Effect of docosahexaenoic acid on phosphatidylcholine species in human HepG2 cells (bulk extracts)

Human HepG2 hepatoma cells were cultured overnight with 50 µM docosahexaenoic acid (DHA, an omega-3 22:6 fatty acid) complexed with BSA, or with ethanol vehicle in the same BSA-containing medium. Because human cells cannot synthesise omega-3 fatty acids, phosphatidylcholines with six or more double bonds serve as a marker of DHA incorporation. Lipids were measured in bulk extracts by shotgun mass spectrometry with a phosphocholine precursor ion scan, which resolves only total chain composition.

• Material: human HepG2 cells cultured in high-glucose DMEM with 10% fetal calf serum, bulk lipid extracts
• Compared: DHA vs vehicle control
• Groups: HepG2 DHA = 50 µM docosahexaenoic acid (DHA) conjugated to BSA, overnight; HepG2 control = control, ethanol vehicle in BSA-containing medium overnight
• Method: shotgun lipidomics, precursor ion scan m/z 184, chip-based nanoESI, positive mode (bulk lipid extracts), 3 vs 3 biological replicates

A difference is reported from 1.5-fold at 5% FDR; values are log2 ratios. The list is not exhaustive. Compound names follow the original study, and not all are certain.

Of 53 compounds compared, 4 were higher and 5 lower in “HepG2 DHA” than in “HepG2 control”.

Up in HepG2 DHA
metabolite	log2 ratio
PC 38:6	+2.6
PC 38:7	+2.3
PC 40:7	+2.1
PC 40:6	+0.7

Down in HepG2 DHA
compound	log2 ratio
PC 34:3	-0.9
PC 34:4	-0.8
PC 38:5	-0.7
PC 40:4	-0.6
PC 40:5	-0.6

PC 38:6, PC 38:7 and PC 40:7 rise several-fold, in line with DHA being built into membrane phosphatidylcholine. Species such as PC 34:3, PC 34:4, PC 38:5, PC 40:4 and PC 40:5 decrease, which fits displacement of other polyunsaturated chains by DHA.